Title: Abcb10 – ATP-binding cassette sub-family B member 10, mitochondrial in Rattus norvegicus [Q5FVL8]

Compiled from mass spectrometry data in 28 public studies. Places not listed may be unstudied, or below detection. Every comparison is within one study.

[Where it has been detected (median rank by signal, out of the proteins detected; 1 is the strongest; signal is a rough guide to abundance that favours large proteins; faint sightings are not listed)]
  bone marrow mesenchymal stromal cells — no. 1200 of 7300 (1 study)
  blood — no. 730 of 1400 (1 study)
  right ventricle — no. 1500 of 5300 (1 study)
  left ventricle — no. 1500 of 5400 (1 study)
  kidney — no. 1800 of 7300 (3 studies, 1500 to 1800)
  kidney tubules — no. 1700 of 5900 (1 study)
  heart — no. 1800 of 5500 (4 studies, 1400 to 2100)
  glomerulus — no. 1900 of 6200 (1 study)
  primitive heart tube — no. 2300 of 7100 (1 study)
  frontal cortex — no. 2300 of 6700 (1 study)
  heart left ventricle — no. 1700 of 3300 (3 studies, 930 to 2000)
  left atrium — no. 2200 of 5600 (1 study)
  right atrium — no. 2400 of 5700 (1 study)
  liver — no. 2100 of 4200 (4 studies, 1600 to 2200)
  skeletal muscle — no. 1900 of 3400 (1 study)
  hippocampus — no. 3000 of 8000 (3 studies, 3000 to 4800)
  spinal cord — no. 3100 of 6900 (2 studies, 1600 to 4500)
  lung — no. 3200 of 7600 (2 studies, 2300 to 4200)
  neurointermediate lobe of pituitary — no. 3700 of 7400 (2 studies, 3500 to 3900)

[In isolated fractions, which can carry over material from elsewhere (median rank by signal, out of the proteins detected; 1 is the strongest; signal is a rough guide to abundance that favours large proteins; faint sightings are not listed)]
  kidney, mitochondria — no. 170 of 810 (1 study)
  frontal cortex, synaptosomes — no. 1500 of 6700 (1 study)
  L6 myoblasts, membranes — no. 1800 of 6200 (1 study)

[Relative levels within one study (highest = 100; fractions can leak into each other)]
  right ventricle 100, left ventricle 85, left atrium 43, right atrium 42
  kidney 100, skeletal muscle 92, lung 62, testis 14

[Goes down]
  7-day myotubes vs undifferentiated myoblasts, in membrane-enriched fraction of rat L6 myoblast cell line differentiated into myotubes: 1.4× (n=3)

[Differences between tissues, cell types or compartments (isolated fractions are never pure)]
  left atrium vs left ventricle, in heart tissue of rats: 2× lower (n=3)
  right atrium vs right ventricle, in heart tissue of rats: 2.4× lower (n=3)
  testis vs kidney, in Rattus norvegicus: 6.9× lower (n=4)